**Pseudomonas aeruginosa rimI, [Ribosomal protein S18]-alanine N-acetyltransferase [Q9HVB7]**

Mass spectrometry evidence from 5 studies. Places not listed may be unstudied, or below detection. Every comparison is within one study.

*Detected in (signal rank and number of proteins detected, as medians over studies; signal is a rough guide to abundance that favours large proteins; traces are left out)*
- cultured cells (Pseudomonas aeruginosa with Pseudomonas phage phiKZ) | #2000 of 3300 (1 study)
- cultured cells | #2600 of 3900 (5 studies, 1900 to 3000)

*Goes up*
- Pseudomonas aeruginosa UCBPP-PA14 cells in MOPS minimal medium; nutrient-replete growth vs 48 h nitrogen starvation: 1.9-fold (n=4)